# Proteome of exponentially growing Staphylococcus aureus NCTC8325 in Mueller-Hinton broth [1-350 of 1753]

Staphylococcus aureus strain NCTC8325, a widely used laboratory strain, was diluted from an overnight culture into Mueller-Hinton broth and grown with shaking for 4 hours to exponential phase. Washed cell pellets were lysed with beads and digested with trypsin, and proteins were identified by shotgun mass spectrometry and counted by spectra. The study looked at this dividing state as the counterpart to the antibiotic-tolerant stationary phase.

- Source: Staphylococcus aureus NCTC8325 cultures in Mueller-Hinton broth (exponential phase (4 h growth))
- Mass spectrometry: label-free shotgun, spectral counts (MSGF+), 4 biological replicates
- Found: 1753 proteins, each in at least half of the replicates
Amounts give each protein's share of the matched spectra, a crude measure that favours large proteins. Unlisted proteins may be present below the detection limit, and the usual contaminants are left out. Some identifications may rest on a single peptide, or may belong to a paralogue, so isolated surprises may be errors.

1. Elongation factor Tu (tuf) | 2.7%
2. Enolase (eno) | 0.87%
3. Inosine-5'-monophosphate dehydrogenase (guaB) | 0.83%
4. DNA-binding protein HU (YP_500008.1) | 0.83%
5. transketolase (YP_499866.1) | 0.81%
6. Elongation factor G (fusA) | 0.73%
7. Chaperone protein DnaK (dnaK) | 0.72%
8. Cell division protein FtsZ (ftsZ) | 0.7%
9. phosphocarrier protein HPr (YP_499577.1) | 0.68%
10. Elongation factor Ts (tsf) | 0.66%
11. malate:quinone oxidoreductase (YP_501380.1) | 0.65%
12. Alkaline shock protein 23 (asp23) | 0.65%
13. glyceraldehyde-3-phosphate dehydrogenase (YP_499351.1) | 0.65%
14. Catalase (katA) | 0.62%
15. Pyruvate kinase (pyk) | 0.62%
16. Formate--tetrahydrofolate ligase (fhs) | 0.59%
17. DNA-directed RNA polymerase subunit beta' (rpoC) | 0.57%
18. 3-oxoacyl- synthase (YP_499474.1) | 0.55%
19. Trigger factor (tig) | 0.53%
20. Large ribosomal subunit protein bL12 (rplL) | 0.53%
21. Cold shock protein CspA (cspA) | 0.52%
22. 30S ribosomal protein S1 (YP_500011.1) | 0.52%
23. ATP synthase subunit beta (atpD) | 0.5%
24. hypothetical protein SAOUHSC_00486 (YP_499063.1) | 0.49%
25. dihydrolipoamide dehydrogenase (YP_499592.1) | 0.48%
26. Chaperonin GroEL (groEL) | 0.47%
27. Fructose-bisphosphate aldolase class 1 (fda) | 0.46%
28. DNA-directed RNA polymerase subunit beta (rpoB) | 0.46%
29. phosphoenolpyruvate-protein phosphotransferase (YP_499578.1) | 0.44%
30. branched-chain alpha-keto acid dehydrogenase subunit E2 (YP_499591.1) | 0.44%
31. Large ribosomal subunit protein uL3 (rplC) | 0.43%
32. pyruvate dehydrogenase complex, E1 component subunit alpha (YP_499589.1) | 0.43%
33. ABC transporter substrate-binding protein (YP_499195.1) | 0.43%
34. Large ribosomal subunit protein uL4 (rplD) | 0.41%
35. pyruvate dehydrogenase complex, E1 component subunit beta (YP_499590.1) | 0.41%
36. Bifunctional autolysin (atl) | 0.41%
37. Alkyl hydroperoxide reductase subunit F (ahpF) | 0.39%
38. ATP-dependent Clp protease ATP-binding subunit ClpC (clpC) | 0.39%
39. Large ribosomal subunit protein uL5 (rplE) | 0.39%
40. 6-phospho-beta-galactosidase (lacG) | 0.37%
41. 1-pyrroline-5-carboxylate dehydrogenase (rocA) | 0.37%
42. hypothetical protein SAOUHSC_00488 (YP_499065.1) | 0.37%
43. Large ribosomal subunit protein uL2 (rplB) | 0.34%
44. aconitate hydratase (YP_499875.1) | 0.33%
45. fructose-bisphosphate aldolase (YP_500842.1) | 0.33%
46. GMP synthase [glutamine-hydrolyzing] (guaA) | 0.32%
47. 2-oxoglutarate dehydrogenase E1 component (YP_499944.1) | 0.32%
48. Probable transglycosylase IsaA (isaA) | 0.31%
49. pyruvate carboxylase (YP_499610.1) | 0.31%
50. Aspartyl/glutamyl-tRNA(Asn/Gln) amidotransferase subunit B (gatB) | 0.3%
51. Aerobic glycerol-3-phosphate dehydrogenase (glpD) | 0.3%
52. ribonucleotide-diphosphate reductase subunit alpha (YP_499302.1) | 0.3%
53. glutamine synthetase (YP_499818.1) | 0.29%
54. Valine--tRNA ligase (valS) | 0.28%
55. Large ribosomal subunit protein uL1 (rplA) | 0.28%
56. Probable manganese-dependent inorganic pyrophosphatase (ppaC) | 0.27%
57. Pyridoxal 5'-phosphate synthase subunit PdxS (pdxS) | 0.27%
58. Isoleucine--tRNA ligase (ileS) | 0.27%
59. 2,3-bisphosphoglycerate-dependent phosphoglycerate mutase (gpmA) | 0.27%
60. Arginine--tRNA ligase (argS) | 0.26%
61. 6-phosphogluconate dehydrogenase (YP_500120.1) | 0.26%
62. Alkyl hydroperoxide reductase C (ahpC) | 0.26%
63. Flotillin-like protein FloA (floA) | 0.26%
64. Tagatose 1,6-diphosphate aldolase (lacD) | 0.25%
65. Lysine--tRNA ligase (lysS) | 0.25%
66. hypothetical protein SAOUHSC_01854 (YP_500358.1) | 0.25%
67. succinyl-CoA synthetase subunit alpha (YP_499754.1) | 0.24%
68. UPF0342 protein SAOUHSC_01977 (SAOUHSC_01977) | 0.24%
69. Small ribosomal subunit protein uS8 (rpsH) | 0.24%
70. Polyribonucleotide nucleotidyltransferase (pnp) | 0.24%
71. Phosphoglycerate kinase (pgk) | 0.24%
72. 3-hexulose-6-phosphate synthase (SAOUHSC_00553) | 0.24%
73. Translation initiation factor IF-2 (infB) | 0.24%
74. Carbamoyl phosphate synthase large chain (carB) | 0.23%
75. oligoendopeptidase F (YP_499490.1) | 0.23%
76. Glutamate--tRNA ligase (gltX) | 0.23%
77. ABC transporter ATP-binding protein (YP_499401.1) | 0.23%
78. Small ribosomal subunit protein uS4 (rpsD) | 0.23%
79. Triosephosphate isomerase (tpiA) | 0.23%
80. Acetate kinase (ackA) | 0.22%
81. Small ribosomal subunit protein uS7 (rpsG) | 0.22%
82. Glycine--tRNA ligase (glyQS) | 0.22%
83. Glutamyl-tRNA(Gln) amidotransferase subunit A (gatA) | 0.22%
84. DNA polymerase I (YP_500301.1) | 0.22%
85. Large ribosomal subunit protein uL6 (rplF) | 0.21%
86. methionyl-tRNA synthetase (YP_499040.1) | 0.21%
87. Threonine--tRNA ligase (thrS) | 0.21%
88. succinate dehydrogenase flavoprotein subunit (YP_499648.1) | 0.21%
89. Bifunctional protein FolD (folD) | 0.21%
90. Uncharacterized protein SAOUHSC_00906 (SAOUHSC_00906) | 0.21%
91. Dihydrolipoyllysine-residue succinyltransferase component of 2-oxoglutarate dehydrogenase complex (odhB) | 0.21%
92. purine nucleoside phosphorylase (YP_500857.1) | 0.21%
93. Large ribosomal subunit protein uL10 (rplJ) | 0.21%
94. hypothetical protein SAOUHSC_02699 (YP_501161.1) | 0.21%
95. preprotein translocase subunit SecA (YP_499326.1) | 0.21%
96. Small ribosomal subunit protein bS6 (rpsF) | 0.21%
97. phosphotransacetylase (YP_499142.1) | 0.21%
98. Elastin-binding protein EbpS (ebpS) | 0.2%
99. Pyrimidine-nucleoside phosphorylase (pdp) | 0.2%
100. Large ribosomal subunit protein uL13 (rplM) | 0.2%
101. glucosamine--fructose-6-phosphate aminotransferase (YP_500875.1) | 0.2%
102. 2-amino-3-ketobutyrate coenzyme A ligase (YP_499104.1) | 0.2%
103. Small ribosomal subunit protein uS11 (rpsK) | 0.2%
104. Probable glycine dehydrogenase (decarboxylating) subunit 2 (gcvPB) | 0.2%
105. Small ribosomal subunit protein uS13 (rpsM) | 0.2%
106. Surface protein G (sasG) | 0.19%
107. Small ribosomal subunit protein uS3 (rpsC) | 0.19%
108. Phosphopentomutase (deoB) | 0.19%
109. penicillin-binding protein 2 (YP_499985.1) | 0.19%
110. Glucose-6-phosphate isomerase (pgi) | 0.19%
111. Small ribosomal subunit protein uS5 (rpsE) | 0.19%
112. ATP-dependent Clp protease ATP-binding subunit ClpL (clpL) | 0.18%
113. Oxygen-dependent choline dehydrogenase (betA) | 0.18%
114. hypothetical protein SAOUHSC_01814 (YP_500319.1) | 0.18%
115. S1 RNA-binding domain-containing protein (YP_500775.1) | 0.18%
116. pyruvate oxidase (YP_501306.1) | 0.18%
117. Leucine--tRNA ligase (leuS) | 0.18%
118. Alanine--tRNA ligase (alaS) | 0.18%
119. hypothetical protein SAOUHSC_00848 (YP_499402.1) | 0.18%
120. UPF0457 protein SAOUHSC_02425 (SAOUHSC_02425) | 0.18%
121. Galactose-6-phosphate isomerase subunit LacA (lacA) | 0.18%
122. GTP-binding protein TypA (YP_499605.1) | 0.18%
123. UPF0337 protein SAOUHSC_00845 (SAOUHSC_00845) | 0.18%
124. Putative aldehyde dehydrogenase (SAOUHSC_02363) | 0.18%
125. hypothetical protein SAOUHSC_01869 (YP_500372.1) | 0.17%
126. hypothetical protein SAOUHSC_02150 (YP_500640.1) | 0.17%
127. ornithine--oxo-acid transaminase (YP_499447.1) | 0.17%
128. 3-oxoacyl-(acyl-carrier-protein) reductase (YP_499737.1) | 0.17%
129. DNA-directed RNA polymerase subunit alpha (rpoA) | 0.17%
130. Small ribosomal subunit protein uS19 (rpsS) | 0.17%
131. Proline--tRNA ligase (proS) | 0.17%
132. Septation ring formation regulator EzrA (ezrA) | 0.17%
133. Putative dipeptidase SAOUHSC_01868 (SAOUHSC_01868) | 0.17%
134. hypothetical protein SAOUHSC_01857 (YP_500361.1) | 0.17%
135. Large ribosomal subunit protein uL15 (rplO) | 0.17%
136. Superoxide dismutase [Mn] 1 (sodA) | 0.17%
137. hypothetical protein SAOUHSC_00369 (YP_498958.1) | 0.17%
138. hypothetical protein SAOUHSC_01974 (YP_500471.1) | 0.17%
139. Aspartate--tRNA ligase (aspS) | 0.17%
140. ABC transporter substrate-binding protein (YP_500900.1) | 0.17%
141. Protein DltD (dltD) | 0.16%
142. Foldase protein PrsA (prsA) | 0.16%
143. adenylate kinase (YP_500958.1) | 0.16%
144. ATP-dependent Clp protease ATP-binding subunit ClpX (clpX) | 0.16%
145. Cell cycle protein GpsB (gpsB) | 0.16%
146. transcription elongation factor NusA (YP_499776.1) | 0.16%
147. Type II NADH:quinone oxidoreductase (SAOUHSC_00878) | 0.16%
148. Phosphoglucosamine mutase (glmM) | 0.16%
149. branched-chain amino acid aminotransferase (YP_499108.1) | 0.16%
150. Phosphoenolpyruvate carboxykinase (ATP) (pckA) | 0.16%
151. Uracil phosphoribosyltransferase (upp) | 0.16%
152. NADP-dependent malic enzyme (YP_500315.1) | 0.16%
153. Iron-sulfur cluster assembly SufBD family protein SAOUHSC_00851 (SAOUHSC_00851) | 0.16%
154. ribose-phosphate pyrophosphokinase (YP_499051.1) | 0.16%
155. acetyl-CoA synthetase (YP_501382.1) | 0.16%
156. ABC transporter ATP-binding protein (YP_499920.1) | 0.16%
157. hypothetical protein SAOUHSC_01987 (YP_500484.1) | 0.16%
158. Large ribosomal subunit protein uL22 (rplV) | 0.16%
159. indolepyruvate decarboxylase (YP_498752.1) | 0.16%
160. Putative 2-hydroxyacid dehydrogenase SAOUHSC_02577 (SAOUHSC_02577) | 0.15%
161. Cell division protein FtsA (ftsA) | 0.15%
162. Putative universal stress protein SAOUHSC_01819 (SAOUHSC_01819) | 0.15%
163. signal recognition particle protein (YP_499744.1) | 0.15%
164. hypothetical protein SAOUHSC_00356 (YP_498945.1) | 0.15%
165. HMG-CoA synthase (YP_501316.1) | 0.15%
166. hypothetical protein SAOUHSC_02554 (YP_501016.1) | 0.15%
167. Large ribosomal subunit protein uL18 (rplR) | 0.15%
168. hypothetical protein SAOUHSC_02525 (YP_500990.1) | 0.15%
169. Serine protease HtrA-like (SAOUHSC_00958) | 0.15%
170. hypothetical protein SAOUHSC_00144 (YP_498743.1) | 0.15%
171. Large ribosomal subunit protein uL23 (rplW) | 0.14%
172. acetyl-CoA synthetase (YP_500351.1) | 0.14%
173. Small ribosomal subunit protein uS9 (rpsI) | 0.14%
174. Probable quinol oxidase subunit 2 (qoxA) | 0.14%
175. phosphoglyceromutase (YP_499354.1) | 0.14%
176. Nucleoid-associated protein SAOUHSC_00444 (SAOUHSC_00444) | 0.14%
177. DNA gyrase subunit A (gyrA) | 0.14%
178. Ribonuclease J 2 (rnj2) | 0.14%
179. DEAD-box ATP-dependent RNA helicase CshA (cshA) | 0.14%
180. DNA gyrase subunit B (YP_498613.1) | 0.14%
181. Serine--tRNA ligase (serS) | 0.14%
182. ATP synthase subunit alpha (atpA) | 0.14%
183. D-alanine--D-alanyl carrier protein ligase (dltA) | 0.14%
184. Transcription elongation factor GreA (greA) | 0.14%
185. UDP-N-acetylglucosamine 1-carboxyvinyltransferase (YP_500816.1) | 0.14%
186. betaine aldehyde dehydrogenase (YP_501386.1) | 0.14%
187. Putative aldehyde dehydrogenase AldA (aldA) | 0.13%
188. Ribonuclease Y (rny) | 0.13%
189. Serine hydroxymethyltransferase (glyA) | 0.13%
190. glucose-6-phosphate 1-dehydrogenase (YP_500114.1) | 0.13%
191. Small ribosomal subunit protein uS12 (rpsL) | 0.13%
192. Probable glycine dehydrogenase (decarboxylating) subunit 1 (gcvPA) | 0.13%
193. ATP-dependent Clp protease ATP-binding subunit ClpB (YP_499465.1) | 0.13%
194. Succinate--CoA ligase [ADP-forming] subunit beta (sucC) | 0.13%
195. DNA polymerase III subunit beta (YP_498610.1) | 0.13%
196. DNA-directed RNA polymerase subunit epsilon (rpoY) | 0.13%
197. Ribonuclease J 1 (rnj1) | 0.13%
198. Large ribosomal subunit protein bL31B (rpmE2) | 0.13%
199. CTP synthase (pyrG) | 0.13%
200. hypothetical protein SAOUHSC_01039 (YP_499588.1) | 0.13%
201. hypothetical protein SAOUHSC_00371 (YP_498960.1) | 0.13%
202. catabolite control protein A (YP_500354.1) | 0.12%
203. Ribosome-recycling factor (frr) | 0.12%
204. Alanine dehydrogenase 2 (ald2) | 0.12%
205. D-alanine aminotransferase (YP_500370.1) | 0.12%
206. Beta-ketoacyl-[acyl-carrier-protein] synthase III (fabH) | 0.12%
207. Elongation factor P (efp) | 0.12%
208. phenylalanyl-tRNA synthetase subunit beta (YP_499638.1) | 0.12%
209. ATP synthase subunit b (atpF) | 0.12%
210. ATP-dependent 6-phosphofructokinase (pfkA) | 0.12%
211. Probable acetyl-CoA acyltransferase (SAOUHSC_00336) | 0.12%
212. Large ribosomal subunit protein uL11 (rplK) | 0.12%
213. Coenzyme A disulfide reductase (cdr) | 0.12%
214. cytosol aminopeptidase (YP_499432.1) | 0.12%
215. Aminoacyltransferase FemB (femB) | 0.12%
216. Glycerol kinase (glpK) | 0.12%
217. Thioredoxin (trxA) | 0.12%
218. S-adenosylmethionine synthase (metK) | 0.12%
219. ATP-dependent Clp protease proteolytic subunit (clpP) | 0.12%
220. GTPase Der (der) | 0.12%
221. Large ribosomal subunit protein bL21 (rplU) | 0.12%
222. ribonucleotide-diphosphate reductase subunit beta (YP_499303.1) | 0.12%
223. GTP pyrophosphokinase (YP_500249.1) | 0.12%
224. GTPase Obg (obg) | 0.12%
225. Uncharacterized protein SAOUHSC_01193 (SAOUHSC_01193) | 0.11%
226. Aminoacyltransferase FemA (femA) | 0.11%
227. aminopeptidase PepS (YP_500584.1) | 0.11%
228. GTP-dependent nucleic acid-binding protein EngD (YP_498935.1) | 0.11%
229. Galactose-6-phosphate isomerase subunit LacB (lacB) | 0.11%
230. tryptophanyl-tRNA synthetase (YP_499486.1) | 0.11%
231. DNA topoisomerase 4 subunit B (parE) | 0.11%
232. hypothetical protein SAOUHSC_02574 (YP_501035.1) | 0.11%
233. UPF0478 protein SAOUHSC_01855 (SAOUHSC_01855) | 0.11%
234. hypothetical protein SAOUHSC_01323 (YP_499853.1) | 0.11%
235. fumarate hydratase (YP_500480.1) | 0.11%
236. recombinase A (YP_499795.2) | 0.11%
237. Clumping factor A (clfA) | 0.11%
238. thioredoxin reductase (YP_499342.1) | 0.11%
239. Transcription termination/antitermination protein NusG (nusG) | 0.11%
240. dihydroorotase (YP_499707.1) | 0.11%
241. hypothetical protein SAOUHSC_1307a (YP_008530240.1) | 0.11%
242. Putative formate dehydrogenase SAOUHSC_02582 (SAOUHSC_02582) | 0.11%
243. Methionyl-tRNA formyltransferase (fmt) | 0.11%
244. hypothetical protein SAOUHSC_01455 (YP_499975.1) | 0.11%
245. Lipid II:glycine glycyltransferase (femX) | 0.11%
246. 50S ribosomal protein L25/general stress protein Ctc (YP_499053.1) | 0.11%
247. Phosphoribosylformylglycinamidine synthase subunit PurL (purL) | 0.1%
248. Enoyl-[acyl-carrier-protein] reductase [NADPH] FabI (fabI) | 0.1%
249. Adenylosuccinate lyase (purB) | 0.1%
250. Biotin synthase (bioB) | 0.1%
251. Acid sugar phosphatase (nagD) | 0.1%
252. Large ribosomal subunit protein uL16 (rplP) | 0.1%
253. Uncharacterized protein SAOUHSC_02013 (SAOUHSC_02013) | 0.1%
254. proline dipeptidase (YP_500140.1) | 0.1%
255. bifunctional 3-deoxy-7-phosphoheptulonate synthase/chorismate mutase (YP_500356.1) | 0.1%
256. Serine-aspartate repeat-containing protein D (sdrD) | 0.1%
257. Tyrosine--tRNA ligase (tyrS) | 0.1%
258. asparaginyl-tRNA synthetase (YP_499989.1) | 0.1%
259. PTS system lactose-specific transporter subunit IIA (YP_500918.1) | 0.1%
260. hypothetical protein SAOUHSC_00228 (YP_498823.1) | 0.099%
261. bifunctional preprotein translocase subunit SecD/SecF (YP_500252.2) | 0.099%
262. phosphomethylpyrimidine kinase (YP_500809.1) | 0.099%
263. Aminomethyltransferase (gcvT) | 0.098%
264. hypothetical protein SAOUHSC_02096 (YP_500587.1) | 0.098%
265. penicillin-binding protein 1 (YP_499687.1) | 0.098%
266. Adenosylmethionine-8-amino-7-oxononanoate aminotransferase (bioA) | 0.097%
267. Bifunctional purine biosynthesis protein PurH (purH) | 0.097%
268. isocitrate dehydrogenase (YP_500306.1) | 0.097%
269. D-lactate dehydrogenase (YP_501289.1) | 0.097%
270. hypothetical protein SAOUHSC_01158 (YP_499698.1) | 0.096%
271. Transcriptional regulator SarA (sarA) | 0.096%
272. hypothetical protein SAOUHSC_00357 (YP_498946.1) | 0.096%
273. F0F1 ATP synthase subunit gamma (YP_500821.2) | 0.096%
274. 2-C-methyl-D-erythritol 4-phosphate cytidylyltransferase (YP_498820.1) | 0.096%
275. hypothetical protein SAOUHSC_02121 (YP_500612.1) | 0.096%
276. Chaperone protein DnaJ (dnaJ) | 0.095%
277. DNA topoisomerase 4 subunit A (parC) | 0.095%
278. Uncharacterized hydrolase SAOUHSC_02900 (SAOUHSC_02900) | 0.095%
279. Probable endonuclease 4 (nfo) | 0.095%
280. penicillin-binding protein 3 (YP_500164.1) | 0.094%
281. naphthoate synthase (YP_499538.1) | 0.094%
282. Ribosome hibernation promotion factor (hpf) | 0.093%
283. Phosphate acyltransferase (plsX) | 0.093%
284. Ribulose-5-phosphate reductase 1 (tarJ) | 0.093%
285. carbamoyl phosphate synthase small subunit (YP_499708.1) | 0.093%
286. Uncharacterized peptidase SAOUHSC_01816 (SAOUHSC_01816) | 0.093%
287. nicotinate phosphoribosyltransferase (YP_500623.2) | 0.093%
288. hypothetical protein SAOUHSC_02158 (YP_500648.1) | 0.092%
289. tRNA uridine 5-carboxymethylaminomethyl modification enzyme MnmG (mnmG) | 0.092%
290. Acetyl-coenzyme A carboxylase carboxyl transferase subunit alpha (accA) | 0.092%
291. hypothetical protein SAOUHSC_01895 (YP_500396.1) | 0.092%
292. signal peptidase IB (YP_499456.1) | 0.091%
293. Protein GrpE (grpE) | 0.091%
294. UDP-N-acetylmuramoyl-L-alanyl-D-glutamate--L-lysine ligase (murE) | 0.091%
295. DNA ligase (ligA) | 0.091%
296. ATP-dependent DNA helicase PcrA (pcrA) | 0.091%
297. DNA topoisomerase 1 (topA) | 0.091%
298. excinuclease ABC subunit A (YP_499337.1) | 0.09%
299. Signal transduction protein TRAP (traP) | 0.09%
300. DNA polymerase III PolC-type (polC) | 0.09%
301. hypothetical protein SAOUHSC_01050 (YP_499599.1) | 0.089%
302. PTS system transporter subunit IIA (YP_499955.1) | 0.089%
303. RNA polymerase sigma factor SigA (sigA) | 0.089%
304. hypothetical protein SAOUHSC_00964 (YP_499517.1) | 0.089%
305. hypothetical protein SAOUHSC_01908 (YP_500409.1) | 0.088%
306. Peptide chain release factor 1 (prfA) | 0.088%
307. Small ribosomal subunit protein bS16 (rpsP) | 0.087%
308. aminobenzoyl-glutamate utilization protein B (YP_500851.1) | 0.086%
309. transcription termination factor Rho (YP_500838.1) | 0.086%
310. glutamate dehydrogenase (YP_499448.1) | 0.086%
311. S-ribosylhomocysteine lyase (luxS) | 0.086%
312. Elongation factor 4 (lepA) | 0.085%
313. ribonuclease R (YP_499359.1) | 0.085%
314. hypothetical protein SAOUHSC_01729 (YP_500238.1) | 0.084%
315. hypothetical protein SAOUHSC_00819 (YP_499374.1) | 0.084%
316. ribosomal large subunit pseudouridine synthase D (YP_500479.1) | 0.084%
317. Global transcriptional regulator CodY (codY) | 0.084%
318. 4,4'-diaponeurosporen-aldehyde dehydrogenase (aldH1) | 0.084%
319. Large ribosomal subunit protein bL17 (rplQ) | 0.083%
320. Glutamate-1-semialdehyde 2,1-aminomutase 1 (hemL1) | 0.083%
321. molybdenum ABC transporter substrate-binding protein (YP_501011.1) | 0.083%
322. Probable transcriptional regulatory protein SAOUHSC_00675 (SAOUHSC_00675) | 0.083%
323. Cysteine--tRNA ligase (cysS) | 0.083%
324. Transcription-repair-coupling factor (mfd) | 0.083%
325. UPF0337 protein SAOUHSC_01730 (SAOUHSC_01730) | 0.082%
326. riboflavin biosynthesis protein RibF (YP_499782.1) | 0.082%
327. hypothetical protein SAOUHSC_01163 (YP_499703.1) | 0.082%
328. aminotransferase (YP_499403.1) | 0.082%
329. Probable uridylyltransferase SAOUHSC_02423 (SAOUHSC_02423) | 0.082%
330. Mannitol-1-phosphate 5-dehydrogenase (mtlD) | 0.082%
331. DEAD-box ATP-dependent RNA helicase CshB (cshB) | 0.081%
332. Methylenetetrahydrofolate--tRNA-(uracil-5-)-methyltransferase TrmFO (trmFO) | 0.081%
333. Glutamate-1-semialdehyde 2,1-aminomutase 2 (hemL2) | 0.08%
334. Uncharacterized epimerase/dehydratase SAOUHSC_00535 (SAOUHSC_00535) | 0.08%
335. Large ribosomal subunit protein bL9 (rplI) | 0.08%
336. SMC domain-containing protein (YP_499741.1) | 0.079%
337. Translation initiation factor IF-1 (infA) | 0.078%
338. Chromosomal replication initiator protein DnaA (dnaA) | 0.078%
339. Phenylalanine--tRNA ligase alpha subunit (pheS) | 0.078%
340. putative translaldolase (YP_500402.1) | 0.077%
341. Chorismate synthase (aroC) | 0.077%
342. Teichoic acid ribitol-phosphate polymerase TarL (tarL) | 0.076%
343. hypothetical protein SAOUHSC_00483 (YP_499060.1) | 0.076%
344. bifunctional phosphopantothenoylcysteine decarboxylase/phosphopantothenate--cysteine ligase (YP_499717.1) | 0.076%
345. Endonuclease MutS2 (mutS2) | 0.076%
346. thiol peroxidase (YP_500327.1) | 0.076%
347. Iron-regulated surface determinant protein A (isdA) | 0.076%
348. PTS system lactose-specific transporter subunit IIBC (YP_500917.1) | 0.075%
349. hypothetical protein SAOUHSC_01187 (YP_499726.1) | 0.075%
350. Delta-aminolevulinic acid dehydratase (hemB) | 0.074%

Translation factors (elongation factors Tu, G and Ts), glycolytic enzymes such as enolase, glyceraldehyde-3-phosphate dehydrogenase and pyruvate kinase, and the sugar phosphotransferase carrier HPr rank near the top, as expected for fast growth. The division protein FtsZ and the chaperones DnaK and GroEL are also among the most abundant proteins.